## Rattus norvegicus GTPase IMAP family member 8 (Gimap8)

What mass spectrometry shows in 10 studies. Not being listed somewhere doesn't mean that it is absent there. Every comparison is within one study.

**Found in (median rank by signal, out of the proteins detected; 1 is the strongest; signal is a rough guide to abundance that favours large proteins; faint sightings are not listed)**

• thymus | rank 1600 of 3800 (1 study)
• lung | rank 1900 of 5100 (3 studies, 1800 to 2400)
• right ventricle | rank 3000 of 5300 (1 study)
• left ventricle | rank 3000 of 5400 (1 study)
• glomerulus | rank 3400 of 6200 (1 study)
• heart | rank 3600 of 6500 (2 studies, 3400 to 3900)
• spinal cord | rank 4000 of 7100 (1 study)
• right atrium | rank 3800 of 5700 (1 study)
• left atrium | rank 3800 of 5600 (1 study)
• neurointermediate lobe of pituitary | rank 4800 of 7800 (1 study)

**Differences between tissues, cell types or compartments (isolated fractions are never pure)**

• left atrium vs left ventricle [heart tissue of rats]: 1.9× lower (n=3)
• lung vs kidney [Rattus norvegicus]: quantified only in lung (n=4)
• right atrium vs right ventricle [heart tissue of rats]: 1.9× lower (n=3)